## Gallus gallus LUC7L3 – LUC7 like 3 pre-mRNA splicing factor [A0A1D5P7P5]

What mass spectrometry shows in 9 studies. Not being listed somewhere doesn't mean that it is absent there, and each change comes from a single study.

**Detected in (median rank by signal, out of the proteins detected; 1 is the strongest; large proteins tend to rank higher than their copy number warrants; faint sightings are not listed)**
bursa of Fabricius (Gallus gallus with Reticuloendotheliosis virus)	rank 530 of 5600 (1 study)
DT40 cells	rank 810 of 5100 (2 studies, 770 to 850)
midbrain	rank 950 of 5800 (1 study)
chondrogenic micromass culture	rank 1200 of 5900 (1 study)
embryonic fibroblasts	rank 1300 of 2300 (1 study)
brain	rank 2400 of 6300 (1 study)
liver	rank 2200 of 5300 (1 study)

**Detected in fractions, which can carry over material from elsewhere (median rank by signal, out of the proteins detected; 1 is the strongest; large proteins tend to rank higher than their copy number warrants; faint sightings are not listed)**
DT40 cells, chromatin	rank 710 of 4200 (1 study)

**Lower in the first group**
day 15 vs day 1 of chondrogenic culture, in chondrogenic micromass cultures from chicken embryonic limb bud chondroprogenitor cells: 2.4× (n=3)
day 6 vs day 1 of chondrogenic culture, in chondrogenic micromass cultures from chicken embryonic limb bud chondroprogenitor cells: 5.8× (n=3)

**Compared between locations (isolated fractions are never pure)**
migrasomes (collagen) vs cell body, in Gallus gallus embryo cells: 2.1× lower (n=3)
migrasomes (trypsin) vs cell body, in Gallus gallus embryo cells: 2.1× lower (n=2)